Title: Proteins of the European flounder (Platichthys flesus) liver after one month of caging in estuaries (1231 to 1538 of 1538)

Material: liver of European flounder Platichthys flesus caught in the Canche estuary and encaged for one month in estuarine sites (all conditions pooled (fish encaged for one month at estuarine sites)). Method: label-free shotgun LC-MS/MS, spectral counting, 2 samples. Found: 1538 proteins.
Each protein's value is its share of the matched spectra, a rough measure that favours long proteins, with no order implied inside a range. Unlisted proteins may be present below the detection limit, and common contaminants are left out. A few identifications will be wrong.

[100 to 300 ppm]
eukaryotic translation initiation factor 4H-like, partial (XP_019933602.1); annexin A2 (XP_019933970.1); selenide, water dikinase 1 (XP_019934878.1); saccharopine dehydrogenase-like oxidoreductase (XP_019935671.1); selenocysteine lyase (XP_019936300.1); tryptophan 2,3-dioxygenase (XP_019936302.1); protein XRP2 (XP_019936412.1); sulfate anion transporter 1-like isoform X1 (XP_019937167.1); complement component C9 (XP_019937550.1).
voltage-dependent anion-selective channel protein 2-like isoform X1 (XP_019937966.1); methylglutaconyl-CoA hydratase, mitochondrial (XP_019938084.1); ATP-citrate synthase-like (XP_019938598.1); adenosine kinase-like isoform X1 (XP_019938634.1); polymerase I and transcript release factor-like (XP_019939106.1); mitochondrial import receptor subunit TOM22 homolog (XP_019939185.1); AP-1 complex subunit mu-2 (XP_019939887.1); nucleolar protein 11 (XP_019939983.1); ethanolamine-phosphate cytidylyltransferase-like isoform X1 (XP_019939991.1).
ester hydrolase C11orf54 homolog (XP_019941093.1); inter-alpha-trypsin inhibitor heavy chain H3 (XP_019942174.1); kinesin-1 heavy chain isoform X1 (XP_019942735.1); carboxypeptidase B (XP_019943007.1); mitochondrial enolase superfamily member 1 (XP_019943421.1); importin subunit alpha-3 (XP_019943773.1); tubulin-folding cofactor B (XP_019944154.1); 60S ribosomal protein L22 (XP_019944282.1); nucleolar complex protein 2 homolog (XP_019944380.1).
cold shock domain-containing protein E1 isoform X1 (XP_019944664.1); protein NLRC3-like (XP_019944719.1); heat shock 70 kDa protein (XP_019944736.1); splicing factor U2AF 35 kDa subunit (XP_019945458.1); cordon-bleu protein-like 1 isoform X1 (XP_019945797.1); zinc finger protein 883-like (XP_019946228.1); oxysterol-binding protein-related protein 10-like isoform X1 (XP_019946635.1); ATP-dependent RNA helicase DDX1 (XP_019947331.1); chloride intracellular channel protein 5-like (XP_019947462.1).
periodic tryptophan protein 1 homolog (XP_019947595.1); ADP-ribosylation factor-like protein 1 (XP_019947724.1); cleavage and polyadenylation specificity factor subunit 6 isoform X1 (XP_019947856.1); potassium-transporting ATPase alpha chain 1 (XP_019948166.1); calcium/calmodulin-dependent protein kinase type II subunit gamma isoform X1 (XP_019948400.1); isochorismatase domain-containing protein 2 (XP_019948684.1); probable ATP-dependent RNA helicase DDX6 (XP_019948818.1); alpha-1,3/1,6-mannosyltransferase ALG2 (XP_019948854.1); LIM and SH3 domain protein 1 (XP_019949891.1).
pre-mRNA-splicing factor SYF1 isoform X1 (XP_019949919.1); coronin-1A-like (XP_019950283.1); unconventional myosin-Ic isoform X1 (XP_019950575.1); acidic mammalian chitinase-like (XP_019951683.1); adapter molecule crk-like (XP_019952824.1); DNA repair protein RAD50 (XP_019952929.1); ELAV-like protein 1 isoform X1 (XP_019953635.1); presenilin-1-like (XP_019953764.1); transcriptional repressor CTCF-like isoform X1 (XP_019954363.1).
phosphatidylethanolamine-binding protein 1 (XP_019954800.1); very-long-chain 3-oxoacyl-CoA reductase-B-like (XP_019954998.1); deoxyribose-phosphate aldolase (XP_019955353.1); 3-hydroxybutyrate dehydrogenase type 2 (XP_019955882.1); ERC protein 2 isoform X1 (XP_019957054.1); transducin beta-like protein 3 (XP_019957338.1); exosome complex component RRP42 (XP_019958006.1); GDP-L-fucose synthase (XP_019958135.1); unconventional myosin-XVIIIa (XP_019958323.1).
sarcoplasmic/endoplasmic reticulum calcium ATPase 1-like isoform X1 (XP_019958567.1); agmatinase, mitochondrial (XP_019960566.1); ATP-dependent RNA helicase DDX3X-like isoform X1 (XP_019960737.1); ATP-binding cassette sub-family F member 1 (XP_019960801.1); transcriptional repressor CTCF-like isoform X1 (XP_019961089.1); ribosome biogenesis protein BOP1, partial (XP_019961911.1); histone-arginine methyltransferase CARM1 isoform X1 (XP_019962107.1); zinc finger FYVE domain-containing protein 21 isoform X1 (XP_019962295.1); peptidyl-prolyl cis-trans isomerase FKBP1A-like (XP_019962321.1).
cysteine desulfurase, mitochondrial (XP_019962749.1); ubiquitin carboxyl-terminal hydrolase 14 (XP_019963053.1); probable allantoicase (XP_019963791.1); prolyl endopeptidase-like (XP_019963906.1); transcription elongation factor SPT5, partial (XP_019964266.1); glucose-6-phosphatase (XP_019964880.1); complement component C7-like (XP_019965009.1); cholesterol 7-alpha-monooxygenase-like (XP_019965498.1); CMP-N-acetylneuraminate-beta-1,4-galactoside alpha-2,3-sialyltransferase-like isoform X1 (XP_019965733.1).
elongation factor 2 (XP_019965773.1); CDGSH iron-sulfur domain-containing protein 1 (XP_019966026.1); sorting nexin-6 (XP_019966699.1); LOW QUALITY PROTEIN: complement C5-like, partial (XP_019966745.1); HEAT repeat-containing protein 1-like, partial (XP_019967444.1); dipeptidyl peptidase 9-like isoform X1 (XP_019967463.1); cysteine--tRNA ligase, cytoplasmic, partial (XP_019967502.1); diablo homolog, mitochondrial-like isoform X1 (XP_019967696.1); succinate--CoA ligase (XP_019968083.1).
spectrin beta chain, non-erythrocytic 1-like, partial (XP_019968577.1); eukaryotic translation initiation factor 5B-like, partial (XP_019968792.1); ras-related protein Rab-18-B-like (XP_019968967.1); peroxiredoxin-1 (XP_019968978.1); actin-related protein 2/3 complex subunit 5-like (XP_019968989.1); talin-1-like (XP_019969227.1); collagen alpha-1(XII) chain-like, partial (XP_019969228.1).

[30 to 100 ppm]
probable RNA-binding protein 23, partial (XP_019933552.1); ATP-binding cassette sub-family E member 1-like (XP_019933612.1); 5-hydroxyisourate hydrolase-like (XP_019933621.1); spectrin alpha chain, non-erythrocytic 1-like, partial (XP_019933808.1); thimet oligopeptidase-like, partial (XP_019933812.1); von Willebrand factor (XP_019934117.1); sorting and assembly machinery component 50 homolog A isoform X1 (XP_019934223.1); ES1 protein homolog, mitochondrial-like (XP_019934430.1); peptidyl-prolyl cis-trans isomerase FKBP4 (XP_019934502.1); protein groucho-2 isoform X1 (XP_019934587.1); serine/threonine-protein phosphatase 2B catalytic subunit alpha isoform-like isoform X1 (XP_019934694.1); apoptosis inhibitor 5 isoform X1 (XP_019934983.1); creatine kinase U-type, mitochondrial-like (XP_019935087.1); BTB/POZ domain-containing protein KCTD12-like (XP_019935176.1); talin-2 isoform X1 (XP_019935611.1); alpha-ketoglutarate-dependent dioxygenase FTO (XP_019935908.1); coatomer subunit epsilon (XP_019935972.1); 60S ribosomal protein L36 (XP_019936100.1); U6 snRNA-associated Sm-like protein LSm2 (XP_019936292.1); actin-like protein 6A (XP_019936486.1); cleavage stimulation factor subunit 2 (XP_019936530.1); cytochrome P450 2J2-like isoform X1 (XP_019936551.1).
dual specificity mitogen-activated protein kinase kinase 2 isoform X1 (XP_019936738.1); cAMP-dependent protein kinase catalytic subunit beta isoform X1 (XP_019936971.1); kynurenine--oxoglutarate transaminase 3 (XP_019936974.1); 5'-AMP-activated protein kinase catalytic subunit alpha-2 (XP_019937024.1); heterogeneous nuclear ribonucleoprotein D0-like (XP_019937582.1); nucleolysin TIA-1-like isoform X1 (XP_019937847.1); voltage-dependent anion-selective channel protein 2-like isoform X2 (XP_019937967.1); ribosome biogenesis protein BRX1 homolog (XP_019937984.1); 2-oxoglutarate and iron-dependent oxygenase domain-containing protein 3 (XP_019938383.1); cathepsin L-like (XP_019938592.1); monocarboxylate transporter 7-like (XP_019938608.1); alanyl-tRNA editing protein Aarsd1 (XP_019938684.1); ectonucleoside triphosphate diphosphohydrolase 1 isoform X1 (XP_019938780.1); annexin A4-like (XP_019938850.1); putative RNA-binding protein Luc7-like 1 isoform X1 (XP_019938862.1); endoplasmic reticulum-Golgi intermediate compartment protein 1 (XP_019939207.1); secernin-2 (XP_019939256.1); group XIIB secretory phospholipase A2-like protein (XP_019939305.1); ATP synthase subunit d, mitochondrial (XP_019939480.1); structural maintenance of chromosomes protein 3 (XP_019939767.1); catenin delta-1-like isoform X1 (XP_019939847.1); pyrroline-5-carboxylate reductase 1, mitochondrial-like (XP_019939959.1).
26S proteasome non-ATPase regulatory subunit 12 (XP_019940057.1); exosome complex component RRP45 (XP_019940065.1); atlastin-3-like (XP_019940154.1); melanoma inhibitory activity protein 3, partial (XP_019940247.1); methionine aminopeptidase 1 (XP_019940416.1); WD repeat-containing protein 43 (XP_019940682.1); UPF0317 protein C14orf159 homolog, mitochondrial isoform X1 (XP_019940810.1); delta(14)-sterol reductase (XP_019941117.1); rho GTPase-activating protein 35-like (XP_019941273.1); acetyl-CoA carboxylase 1 isoform X1 (XP_019941294.1); Down syndrome critical region protein 3 (XP_019941405.1); glutathione reductase, mitochondrial isoform X1 (XP_019941573.1); GTP-binding protein SAR1b (XP_019941581.1); protein OS-9 isoform X1 (XP_019942228.1); tripartite motif-containing protein 16-like (XP_019942586.1); acyl-CoA dehydrogenase family member 11 (XP_019942927.1); mycophenolic acid acyl-glucuronide esterase, mitochondrial (XP_019943023.1); brefeldin A-inhibited guanine nucleotide-exchange protein 1 isoform X1 (XP_019943163.1); translocating chain-associated membrane protein 1 (XP_019943274.1); 5-oxoprolinase (XP_019943392.1); replication protein A 70 kDa DNA-binding subunit (XP_019943787.1); serine/threonine-protein phosphatase 5 (XP_019944098.1).
TATA-binding protein-associated factor 172 (XP_019944336.1); AP-3 complex subunit mu-1-like (XP_019944621.1); ER membrane protein complex subunit 1 isoform X1 (XP_019944739.1); mitofusin-2 (XP_019944914.1); GA-binding protein alpha chain (XP_019945453.1); NADH-ubiquinone oxidoreductase 75 kDa subunit, mitochondrial-like (XP_019945508.1); rab-like protein 3 (XP_019945523.1); serine/threonine-protein kinase 24-like isoform X1 (XP_019945661.1); pre-mRNA-processing factor 40 homolog A isoform X1 (XP_019945815.1); caspase-3-like (XP_019946087.1); septin-7-like isoform X1 (XP_019946329.1); U5 small nuclear ribonucleoprotein 40 kDa protein (XP_019946422.1); adenylosuccinate synthetase isozyme 2 (XP_019946570.1); nucleoporin SEH1 isoform X1 (XP_019946944.1); WD repeat-containing protein 26-like (XP_019946975.1); WASH complex subunit strumpellin (XP_019946979.1); prolactin regulatory element-binding protein isoform X1 (XP_019947000.1); alpha-1,6-mannosyl-glycoprotein 2-beta-N-acetylglucosaminyltransferase-like (XP_019947035.1); glutathione S-transferase A4-like (XP_019947438.1); alpha-1-antitrypsin homolog (XP_019947567.1); cation-dependent mannose-6-phosphate receptor (XP_019948655.1); probable cytosolic iron-sulfur protein assembly protein CIAO1 (XP_019949318.1).
insulin-degrading enzyme isoform X1 (XP_019949548.1); protein VAC14 homolog (XP_019949921.1); myosin heavy chain, fast skeletal muscle (XP_019949956.1); ATP-dependent RNA helicase DDX42 (XP_019950093.1); small nuclear ribonucleoprotein Sm D2 isoform X1 (XP_019950378.1); long-chain-fatty-acid--CoA ligase 3 (XP_019950392.1); glucuronokinase 1-like (XP_019950486.1); polymerase delta-interacting protein 2 isoform X1 (XP_019950708.1); trithorax group protein osa-like isoform X1 (XP_019950893.1); coagulation factor XIII A chain (XP_019950903.1); DNA-directed RNA polymerase II subunit RPB1 (XP_019951120.1); coatomer subunit zeta-1 (XP_019951421.1); probable ATP-dependent RNA helicase DDX23 (XP_019951738.1); protein SSUH2 homolog isoform X1 (XP_019951792.1); F-actin-capping protein subunit alpha-1-like (XP_019952029.1); DCC-interacting protein 13-alpha (XP_019952186.1); LOW QUALITY PROTEIN: alkaline phosphatase, tissue-nonspecific isozyme (XP_019952398.1); drebrin (XP_019952607.1); lissencephaly-1 homolog B (XP_019952830.1); low molecular weight phosphotyrosine protein phosphatase (XP_019953006.1); serine/threonine-protein phosphatase 2A 56 kDa regulatory subunit alpha isoform (XP_019953131.1); protein farnesyltransferase subunit beta-like (XP_019953159.1).
rho-associated protein kinase 2-like isoform X1 (XP_019953206.1); acetyl-coenzyme A synthetase 2-like, mitochondrial (XP_019953329.1); adenylate kinase 4, mitochondrial (XP_019953837.1); receptor-type tyrosine-protein phosphatase C (XP_019953838.1); core histone macro-H2A.2 (XP_019953869.1); DNA-directed RNA polymerases I, II, and III subunit RPABC3 (XP_019954033.1); diphosphomevalonate decarboxylase (XP_019954236.1); furin (XP_019954309.1); pre-mRNA-splicing factor ATP-dependent RNA helicase PRP16 isoform X1 (XP_019954371.1); methylcrotonoyl-CoA carboxylase beta chain, mitochondrial (XP_019954536.1); N-acetylated-alpha-linked acidic dipeptidase-like protein (XP_019954710.1); mitochondrial-processing peptidase subunit alpha (XP_019954761.1); cyclin-G-associated kinase isoform X1 (XP_019954890.1); 40S ribosomal protein S17-like (XP_019955007.1); complement component C8 alpha chain (XP_019955076.1); tRNA (guanine-N(7)-)-methyltransferase non-catalytic subunit WDR4 (XP_019955191.1); signal transducer and activator of transcription 4 isoform X1 (XP_019955225.1); ATP-dependent RNA helicase DDX18 isoform X1 (XP_019955254.1); fibrous sheath CABYR-binding protein-like (XP_019955320.1); NADH dehydrogenase [ubiquinone] flavoprotein 2, mitochondrial (XP_019955321.1); microsomal glutathione S-transferase 1 (XP_019955350.1); glycogen [starch] synthase, liver (XP_019955410.1).
dnaJ homolog subfamily C member 2 (XP_019955430.1); peptidyl-glycine alpha-amidating monooxygenase isoform X1 (XP_019955655.1); WD repeat-containing protein 3 (XP_019956204.1); peroxisomal membrane protein 2 (XP_019956571.1); bifunctional 3'-phosphoadenosine 5'-phosphosulfate synthase 1 (XP_019956774.1); putative leucine-rich repeat-containing protein DDB_G0290503 (XP_019956964.1); protein DDI1 homolog 2-like isoform X2 (XP_019957173.1); adaptin ear-binding coat-associated protein 2-like (XP_019957246.1); acylpyruvase FAHD1, mitochondrial (XP_019957406.1); XP_019957741.1; cytochrome P450 2F2-like (XP_019957775.1); kynureninase (XP_019957823.1); phosphoglucomutase-like protein 5 (XP_019958242.1); aminoacyl tRNA synthase complex-interacting multifunctional protein 2 isoform X1 (XP_019958402.1); rho GDP-dissociation inhibitor 1 (XP_019958577.1); THO complex subunit 4 (XP_019958585.1); protein tweety homolog 3-like isoform X1 (XP_019958713.1); transmembrane protein 256 (XP_019958861.1); amine oxidase [flavin-containing] A-like isoform X1 (XP_019959072.1); adenine phosphoribosyltransferase (XP_019959085.1); eukaryotic translation initiation factor 4 gamma 1-like isoform X1 (XP_019959157.1); protein NLRC3-like isoform X1 (XP_019959411.1).
3-ketodihydrosphingosine reductase (XP_019959589.1); beta-galactoside-binding lectin-like (XP_019959601.1); sodium/potassium-transporting ATPase subunit alpha-1 (XP_019959650.1); gelsolin isoform X1 (XP_019959784.1); bax inhibitor 1 (XP_019959819.1); PITH domain-containing protein 1 (XP_019960189.1); eukaryotic translation initiation factor 5 isoform X1 (XP_019960341.1); kynurenine formamidase (XP_019960483.1); flotillin-2 (XP_019961070.1); uncharacterized protein LOC109641331, partial (XP_019961326.1); cell division control protein 42 homolog (XP_019961663.1); constitutive coactivator of PPAR-gamma-like protein 2 (XP_019961695.1); serine/threonine-protein phosphatase 2A 55 kDa regulatory subunit B alpha isoform-like (XP_019961720.1); transportin-3 (XP_019961739.1); stomatin-like protein 2, mitochondrial (XP_019961861.1); sorting nexin-2-like (XP_019962255.1); striatin isoform X1 (XP_019962466.1); ras-related protein Rab-5A (XP_019962468.1); hydroxysteroid dehydrogenase-like protein 2 (XP_019962537.1); acyl-coenzyme A thioesterase 9, mitochondrial isoform X3 (XP_019962686.1); ERO1-like protein beta isoform X1 (XP_019962723.1); DNA-directed RNA polymerase II subunit RPB2 (XP_019962825.1).
mRNA cap guanine-N7 methyltransferase (XP_019962878.1); tubulin alpha-1A chain-like (XP_019962970.1); ras GTPase-activating-like protein IQGAP1 (XP_019963015.1); band 4.1-like protein 3 isoform X1 (XP_019963030.1); FACT complex subunit SPT16 (XP_019963107.1); ras-related protein Rap-1A (XP_019963196.1); presequence protease, mitochondrial (XP_019963381.1); serine/threonine-protein phosphatase 2A 56 kDa regulatory subunit epsilon isoform isoform X1 (XP_019963588.1); lethal(2) giant larvae protein homolog 1, partial (XP_019964144.1); tyrosine-protein kinase yes (XP_019964589.1); mesencephalic astrocyte-derived neurotrophic factor (XP_019964751.1); prostaglandin reductase 2 (XP_019964760.1); CWF19-like protein 1 (XP_019964846.1); polypyrimidine tract-binding protein 2-like (XP_019965131.1); L-amino-acid oxidase-like (XP_019965163.1); aldose reductase-like (XP_019965221.1); phosphate-regulating neutral endopeptidase (XP_019965271.1); diphthine methyl ester synthase (XP_019965644.1); histone H1-like (XP_019965661.1); succinate-semialdehyde dehydrogenase, mitochondrial (XP_019965808.1); transcriptional activator protein Pur-beta (XP_019965899.1); nuclear pore complex protein Nup98-Nup96, partial (XP_019966497.1).
cullin-1, partial (XP_019966512.1); tissue alpha-L-fucosidase-like, partial (XP_019967314.1); amidophosphoribosyltransferase (XP_019967399.1); AH receptor-interacting protein (XP_019967469.1); cohesin subunit SA-2-like (XP_019967564.1); copper-transporting ATPase 2, partial (XP_019967751.1); cullin-9-like, partial (XP_019967841.1); adipocyte plasma membrane-associated protein isoform X1 (XP_019968081.1); sarcoplasmic/endoplasmic reticulum calcium ATPase 1 (XP_019968467.1); peptidyl-prolyl cis-trans isomerase FKBP1A-like (XP_019968674.1); importin subunit beta-1-like (XP_019969379.1); endoplasmic reticulum-Golgi intermediate compartment protein 2-like (XP_019969519.1); C-1-tetrahydrofolate synthase, cytoplasmic-like (XP_019969583.1).